CHAD domain-containing protein (PA14_26940), Pseudomonas aeruginosa

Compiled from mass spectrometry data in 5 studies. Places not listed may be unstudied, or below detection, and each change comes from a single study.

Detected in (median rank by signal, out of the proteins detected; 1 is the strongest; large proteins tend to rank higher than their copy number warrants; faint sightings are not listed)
cultured cells | #1600 of 2700 (4 studies, 1500 to 2000)

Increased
10 h vs 1 h of growth, in Pseudomonas aeruginosa PA14 liquid cultures: 1.5x (n=4)

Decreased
nutrient-replete growth vs 48 h nitrogen starvation, in Pseudomonas aeruginosa UCBPP-PA14 cells in MOPS minimal medium: 3.2x (n=4)